# PMFBP1 Polyamine-modulated factor 1-binding protein 1, Homo sapiens

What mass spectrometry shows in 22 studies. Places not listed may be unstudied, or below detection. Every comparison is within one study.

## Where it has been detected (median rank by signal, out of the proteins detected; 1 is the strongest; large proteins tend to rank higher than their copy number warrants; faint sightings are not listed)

* decidua	#260 of 1900 (1 study)
* liver spheroids	#650 of 5900 (1 study)
* sperm	#660 of 3300 (8 studies, middle half 460 to 1200)
* HEL cells	#1100 of 5500 (1 study)
* chorionic villi	#720 of 1500 (1 study)
* testis	#870 of 2000 (1 study)
* urinary bladder	#860 of 1600 (1 study)
* iPSC-derived neural stem cells (Homo sapiens with Zika virus)	#860 of 1500 (1 study)
* iPSC-derived neural stem cells	#900 of 1500 (1 study)
* MO3.13 cells	#1100 of 1700 (2 studies, 1000 to 1100)
* hCMEC/D3 cells	#1600 of 3200 (1 study)
* THP-1 cells	#3500 of 7100 (1 study)
* astrocytes	#3500 of 5600 (1 study)
* astrocytes (Homo sapiens with Severe acute respiratory syndrome coronavirus 2)	#3700 of 5600 (1 study)

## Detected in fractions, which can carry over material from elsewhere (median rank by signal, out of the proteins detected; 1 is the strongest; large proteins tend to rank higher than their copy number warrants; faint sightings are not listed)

* NCI-H358 cells in decellularized lung scaffold, extracellular matrix extract (Homo sapiens with Rattus norvegicus)	#390 of 3000 (1 study)

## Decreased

* ancestral SARS-CoV-2 (7 days) vs UV-inactivated ancestral virus — human Calu-3 lung adenocarcinoma cells — 1.4x (n=3)